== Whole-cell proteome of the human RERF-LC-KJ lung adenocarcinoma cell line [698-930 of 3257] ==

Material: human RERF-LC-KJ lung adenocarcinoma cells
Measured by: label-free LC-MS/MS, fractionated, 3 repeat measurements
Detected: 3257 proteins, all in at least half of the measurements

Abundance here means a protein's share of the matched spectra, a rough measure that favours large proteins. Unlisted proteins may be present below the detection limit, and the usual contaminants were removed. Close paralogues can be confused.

698. DDX42 – ATP-dependent RNA helicase DDX42; 0.031%
699. RUVBL1 – RuvB-like 1; 0.031%
700. STAT3 – Signal transducer and activator of transcription 3; 0.031%
701. HNRNPUL1 – Heterogeneous nuclear ribonucleoprotein U-like protein 1; 0.031%
702. THRAP3 – Thyroid hormone receptor-associated protein 3; 0.031%
703. ACTR2 – Actin-related protein 2; 0.031%
704. NAA10 – N-alpha-acetyltransferase 10; 0.031%
705. CRYZ – Quinone oxidoreductase; 0.031%
706. GLRX3 – Glutaredoxin-3; 0.031%
707. MICAL1 – [F-actin]-monooxygenase MICAL1; 0.031%
708. PUF60 – Poly(U)-binding-splicing factor PUF60; 0.031%
709. FH – Fumarate hydratase, mitochondrial; 0.031%
710. H1-4 – Histone H1.4; 0.031%
711. GOLGA5 – Golgin subfamily A member 5; 0.031%
712. NOLC1 – Nucleolar and coiled-body phosphoprotein 1; 0.031%
713. DECR1 – 2,4-dienoyl-CoA reductase [(3E)-enoyl-CoA-producing], mitochondrial; 0.031%
714. PALLD – Palladin; 0.031%
715. DBNL – Drebrin-like protein; 0.031%
716. ELAVL1 – ELAV-like protein 1; 0.031%
717. UBE2N – Ubiquitin-conjugating enzyme E2 N; 0.031%
718. RTCB – RNA-splicing ligase RtcB homolog; 0.031%
719. RAB21 – Ras-related protein Rab-21; 0.03%
720. CSNK1A1 – Casein kinase I isoform alpha; 0.03%
721. NCSTN – Nicastrin; 0.03%
722. SLC2A1 – Solute carrier family 2, facilitated glucose transporter member 1; 0.03%
723. CKMT1A – Creatine kinase U-type, mitochondrial; 0.03%
724. ITPRID2 – Protein ITPRID2; 0.03%
725. AKR1C1 – Aldo-keto reductase family 1 member C1; 0.03%
726. SRSF4 – Serine/arginine-rich splicing factor 4; 0.03%
727. SYPL1 – Synaptophysin-like protein 1; 0.03%
728. CORO1B – Coronin-1B; 0.03%
729. DNM2 – Dynamin-2; 0.03%
730. RPL22 – Large ribosomal subunit protein eL22; 0.03%
731. PSMB1 – Proteasome subunit beta type-1; 0.03%
732. LRRC59 – Leucine-rich repeat-containing protein 59; 0.03%
733. SBDS – Ribosome maturation protein SBDS; 0.03%
734. PSMC1 – 26S proteasome regulatory subunit 4; 0.03%
735. RPS24 – Small ribosomal subunit protein eS24; 0.03%
736. ZYX – Zyxin; 0.03%
737. PDHB – Pyruvate dehydrogenase E1 component subunit beta, mitochondrial; 0.03%
738. ARPC4 – Actin-related protein 2/3 complex subunit 4; 0.03%
739. ANXA11 – Annexin A11; 0.03%
740. COX4I1 – Cytochrome c oxidase subunit 4 isoform 1, mitochondrial; 0.03%
741. RPL26 – Large ribosomal subunit protein uL24; 0.03%
742. LRRC47 – Leucine-rich repeat-containing protein 47; 0.029%
743. CKAP5 – Cytoskeleton-associated protein 5; 0.029%
744. AK2 – Adenylate kinase 2, mitochondrial; 0.029%
745. HNRNPR – Heterogeneous nuclear ribonucleoprotein R; 0.029%
746. HIBADH – 3-hydroxyisobutyrate dehydrogenase, mitochondrial; 0.029%
747. HEXB – Beta-hexosaminidase subunit beta; 0.029%
748. AIMP1 – Aminoacyl tRNA synthase complex-interacting multifunctional protein 1; 0.029%
749. SAE1 – SUMO-activating enzyme subunit 1; 0.029%
750. F11R – Junctional adhesion molecule A; 0.029%
751. GNPNAT1 – Glucosamine 6-phosphate N-acetyltransferase; 0.029%
752. SFXN1 – Sideroflexin-1; 0.029%
753. EPCAM – Epithelial cell adhesion molecule; 0.029%
754. TPD52 – Tumor protein D52; 0.029%
755. FAM114A1 – Protein NOXP20; 0.029%
756. CACYBP – Calcyclin-binding protein; 0.029%
757. IARS2 – Isoleucine--tRNA ligase, mitochondrial; 0.029%
758. SUCLG2 – Succinate--CoA ligase [GDP-forming] subunit beta, mitochondrial; 0.029%
759. PSMB6 – Proteasome subunit beta type-6; 0.029%
760. RAD23B – UV excision repair protein RAD23 homolog B; 0.029%
761. RBM8A – RNA-binding protein 8A; 0.029%
762. SSH3 – Protein phosphatase Slingshot homolog 3; 0.029%
763. PAFAH1B3 – Platelet-activating factor acetylhydrolase IB subunit alpha1; 0.029%
764. OTUB1 – Ubiquitin thioesterase OTUB1; 0.029%
765. RPL15 – Large ribosomal subunit protein eL15; 0.029%
766. ARL6IP5 – PRA1 family protein 3; 0.029%
767. PDXK – Pyridoxal kinase; 0.028%
768. NASP – Nuclear autoantigenic sperm protein; 0.028%
769. GGCT – Gamma-glutamylcyclotransferase; 0.028%
770. TMEM165 – Putative divalent cation/proton antiporter TMEM165; 0.028%
771. NAA50 – N-alpha-acetyltransferase 50; 0.028%
772. GBF1 – Golgi-specific brefeldin A-resistance guanine nucleotide exchange factor 1; 0.028%
773. AIFM1 – Apoptosis-inducing factor 1, mitochondrial; 0.028%
774. SRSF9 – Serine/arginine-rich splicing factor 9; 0.028%
775. RAB6A – Ras-related protein Rab-6A; 0.028%
776. TMED9 – Transmembrane emp24 domain-containing protein 9; 0.028%
777. GCC2 – GRIP and coiled-coil domain-containing protein 2; 0.028%
778. DLAT – Dihydrolipoyllysine-residue acetyltransferase component of pyruvate dehydrogenase complex, mitochondrial; 0.028%
779. EIF3D – Eukaryotic translation initiation factor 3 subunit D; 0.028%
780. HEBP1 – Heme-binding protein 1; 0.028%
781. ABCF2 – ATP-binding cassette sub-family F member 2; 0.028%
782. SSBP1 – Single-stranded DNA-binding protein, mitochondrial; 0.028%
783. SARS1 – Serine--tRNA ligase, cytoplasmic; 0.028%
784. RPS26 – Small ribosomal subunit protein eS26; 0.028%
785. RPS5 – Small ribosomal subunit protein uS7; 0.028%
786. TP53BP1 – TP53-binding protein 1; 0.028%, detected in 2 of 3
787. ARL1 – ADP-ribosylation factor-like protein 1; 0.028%
788. NOP56 – Nucleolar protein 56; 0.028%
789. TPM1 – Tropomyosin alpha-1 chain; 0.028%
790. CEMIP2 – Cell surface hyaluronidase CEMIP2; 0.028%
791. MTAP – S-methyl-5'-thioadenosine phosphorylase; 0.028%
792. CCDC47 – PAT complex subunit CCDC47; 0.028%
793. VPS26A – Vacuolar protein sorting-associated protein 26A; 0.028%
794. MSH2 – DNA mismatch repair protein Msh2; 0.028%
795. SHMT2 – Serine hydroxymethyltransferase, mitochondrial; 0.028%
796. PITPNB – Phosphatidylinositol transfer protein beta isoform; 0.028%
797. CLINT1 – Clathrin interactor 1; 0.028%
798. RALB – Ras-related protein Ral-B; 0.028%
799. HNRNPH1 – Heterogeneous nuclear ribonucleoprotein H; 0.027%
800. RAB13 – Ras-related protein Rab-13; 0.027%
801. CDH1 – Cadherin-1; 0.027%
802. PSAT1 – Phosphoserine aminotransferase; 0.027%
803. NUP205 – Nuclear pore complex protein Nup205; 0.027%
804. TFG – Protein TFG; 0.027%
805. NAPG – Gamma-soluble NSF attachment protein; 0.027%
806. EWSR1 – RNA-binding protein EWS; 0.027%
807. EHD1 – EH domain-containing protein 1; 0.027%
808. AHSA1 – Activator of 90 kDa heat shock protein ATPase homolog 1; 0.027%
809. RPL4 – Large ribosomal subunit protein uL4; 0.027%
810. ARHGDIB – Rho GDP-dissociation inhibitor 2; 0.027%
811. PSMD11 – 26S proteasome non-ATPase regulatory subunit 11; 0.027%, detected in 2 of 3
812. SNRPB – Small nuclear ribonucleoprotein-associated proteins B and B'; 0.027%
813. NDUFS3 – NADH dehydrogenase [ubiquinone] iron-sulfur protein 3, mitochondrial; 0.027%
814. BSG – Basigin; 0.027%
815. MUC6 – Mucin-6; 0.027%
816. NAPRT – Nicotinate phosphoribosyltransferase; 0.027%
817. SCYL1 – N-terminal kinase-like protein; 0.027%
818. KHDRBS1 – KH domain-containing, RNA-binding, signal transduction-associated protein 1; 0.027%
819. RAB5A – Ras-related protein Rab-5A; 0.027%
820. PLIN3 – Perilipin-3; 0.027%
821. CRK – Adapter molecule crk; 0.027%
822. TGM2 – Protein-glutamine gamma-glutamyltransferase 2; 0.027%
823. RPL21 – Large ribosomal subunit protein eL21; 0.027%
824. S100A14 – Protein S100-A14; 0.027%
825. CAD – Multifunctional protein CAD; 0.027%
826. IVL – Involucrin; 0.026%
827. BAIAP2L1 – BAR/IMD domain-containing adapter protein 2-like 1; 0.026%
828. SNX2 – Sorting nexin-2; 0.026%
829. RANBP1 – Ran-specific GTPase-activating protein; 0.026%
830. CDC5L – Cell division cycle 5-like protein; 0.026%
831. NAP1L1 – Nucleosome assembly protein 1-like 1; 0.026%
832. TSNAX – Translin-associated protein X; 0.026%
833. STAT1 – Signal transducer and activator of transcription 1-alpha/beta; 0.026%
834. SPINT2 – Kunitz-type protease inhibitor 2; 0.026%
835. EIF2AK2 – Interferon-induced, double-stranded RNA-activated protein kinase; 0.026%
836. TMEM214 – Transmembrane protein 214; 0.026%
837. RPS11 – Small ribosomal subunit protein uS17; 0.026%
838. LONP1 – Lon protease homolog, mitochondrial; 0.026%
839. DPP3 – Dipeptidyl peptidase 3; 0.026%
840. PRRC2C – Protein PRRC2C; 0.026%
841. SEC24A – Protein transport protein Sec24A; 0.026%
842. USP47 – Ubiquitin carboxyl-terminal hydrolase 47; 0.026%
843. RBBP4 – Histone-binding protein RBBP4; 0.026%
844. ME1 – NADP-dependent malic enzyme; 0.026%
845. ROCK1 – Rho-associated protein kinase 1; 0.026%
846. CLU – Clusterin; 0.026%
847. CDC42 – Cell division control protein 42 homolog; 0.026%
848. SUMF2 – Inactive C-alpha-formylglycine-generating enzyme 2; 0.026%
849. SNX1 – Sorting nexin-1; 0.026%
850. PSMC3 – 26S proteasome regulatory subunit 6A; 0.026%, detected in 2 of 3
851. SRRT – Serrate RNA effector molecule homolog; 0.026%
852. PGM2 – Phosphopentomutase; 0.026%
853. TBCB – Tubulin-folding cofactor B; 0.026%
854. IMPDH2 – Inosine-5'-monophosphate dehydrogenase 2; 0.026%
855. NIT2 – Omega-amidase NIT2; 0.026%
856. CHMP4B – Charged multivesicular body protein 4b; 0.026%
857. CARMIL1 – F-actin-uncapping protein LRRC16A; 0.026%
858. CYRIB – CYFIP-related Rac1 interactor B; 0.026%
859. FUBP3 – Far upstream element-binding protein 3; 0.026%
860. RAB3GAP2 – Rab3 GTPase-activating protein non-catalytic subunit; 0.026%
861. RPL27 – Large ribosomal subunit protein eL27; 0.026%
862. DCXR – L-xylulose reductase; 0.026%
863. PPM1G – Protein phosphatase 1G; 0.026%
864. MTREX – Exosome RNA helicase MTR4; 0.026%
865. ALYREF – THO complex subunit 4; 0.026%
866. STOML2 – Stomatin-like protein 2, mitochondrial; 0.025%
867. PPP4R1 – Serine/threonine-protein phosphatase 4 regulatory subunit 1; 0.025%
868. PFKL – ATP-dependent 6-phosphofructokinase, liver type; 0.025%
869. SSB – Lupus La protein; 0.025%
870. TNPO1 – Transportin-1; 0.025%
871. SNAP23 – Synaptosomal-associated protein 23; 0.025%
872. MAPK3 – Mitogen-activated protein kinase 3; 0.025%
873. YBX1 – Y-box-binding protein 1; 0.025%
874. HP1BP3 – Heterochromatin protein 1-binding protein 3; 0.025%
875. GNE – Bifunctional UDP-N-acetylglucosamine 2-epimerase/N-acetylmannosamine kinase; 0.025%
876. UGDH – UDP-glucose 6-dehydrogenase; 0.025%
877. PRKACB – cAMP-dependent protein kinase catalytic subunit beta; 0.025%
878. HNRNPA0 – Heterogeneous nuclear ribonucleoprotein A0; 0.025%
879. CHCHD3 – MICOS complex subunit MIC19; 0.025%
880. RPS20 – Small ribosomal subunit protein uS10; 0.025%
881. PRDX4 – Peroxiredoxin-4; 0.025%
882. SEC11A – Signal peptidase complex catalytic subunit SEC11A; 0.025%
883. SPINT1 – Kunitz-type protease inhibitor 1; 0.025%
884. PLS1 – Plastin-1; 0.025%
885. DIABLO – Diablo IAP-binding mitochondrial protein; 0.025%
886. NARS1 – Asparagine--tRNA ligase, cytoplasmic; 0.025%
887. ACBD3 – Golgi resident protein GCP60; 0.025%
888. RPS13 – Small ribosomal subunit protein uS15; 0.025%
889. TNS4 – Tensin-4; 0.025%
890. PTP4A1 – Protein tyrosine phosphatase type IVA 1; 0.025%
891. PPP2CA – Serine/threonine-protein phosphatase 2A catalytic subunit alpha isoform; 0.025%
892. EIF4A3 – Eukaryotic initiation factor 4A-III; 0.025%
893. VDAC3 – Non-selective voltage-gated ion channel VDAC3; 0.025%
894. EEF1E1 – Eukaryotic translation elongation factor 1 epsilon-1; 0.025%
895. CYB5B – Cytochrome b5 type B; 0.025%
896. UQCRFS1 – Cytochrome b-c1 complex subunit Rieske, mitochondrial; 0.025%
897. PCBP2 – Poly(rC)-binding protein 2; 0.025%
898. UBE2V1 – Ubiquitin-conjugating enzyme E2 variant 1; 0.025%
899. ARHGEF2 – Rho guanine nucleotide exchange factor 2; 0.025%
900. NCKAP1 – Nck-associated protein 1; 0.025%
901. RBM12 – RNA-binding protein 12; 0.025%
902. RAB1B – Ras-related protein Rab-1B; 0.025%
903. MDC1 – Mediator of DNA damage checkpoint protein 1; 0.025%
904. SH3GLB1 – Endophilin-B1; 0.024%
905. ENPP1 – Ectonucleotide pyrophosphatase/phosphodiesterase family member 1; 0.024%
906. SNRPA1 – U2 small nuclear ribonucleoprotein A'; 0.024%
907. ARF5 – ADP-ribosylation factor 5; 0.024%
908. PBXIP1 – Pre-B-cell leukemia transcription factor-interacting protein 1; 0.024%
909. CLPTM1 – Putative lipid scramblase CLPTM1; 0.024%
910. DHX15 – ATP-dependent RNA helicase DHX15; 0.024%
911. ACTN1 – Alpha-actinin-1; 0.024%
912. YTHDF3 – YTH domain-containing family protein 3; 0.024%
913. MOV10 – Helicase MOV-10; 0.024%
914. ASPH – Aspartyl/asparaginyl beta-hydroxylase; 0.024%
915. BLVRA – Biliverdin reductase A; 0.024%
916. TRIM25 – E3 ubiquitin/ISG15 ligase TRIM25; 0.024%
917. DHRS7 – Dehydrogenase/reductase SDR family member 7; 0.024%
918. EIF2A – Eukaryotic translation initiation factor 2A; 0.024%
919. PSMB3 – Proteasome subunit beta type-3; 0.024%
920. MPZL2 – Myelin protein zero-like protein 2; 0.024%
921. OCIAD2 – OCIA domain-containing protein 2; 0.024%
922. CD99 – CD99 antigen; 0.024%
923. RPL18A – Large ribosomal subunit protein eL20; 0.024%
924. CPNE1 – Copine-1; 0.024%
925. MOGS – Mannosyl-oligosaccharide glucosidase; 0.024%
926. DDX6 – Probable ATP-dependent RNA helicase DDX6; 0.024%
927. SYMPK – Symplekin; 0.024%
928. UQCRC1 – Cytochrome b-c1 complex subunit 1, mitochondrial; 0.024%
929. ITGA3 – Integrin alpha-3; 0.024%
930. AHCYL1 – S-adenosylhomocysteine hydrolase-like protein 1; 0.024%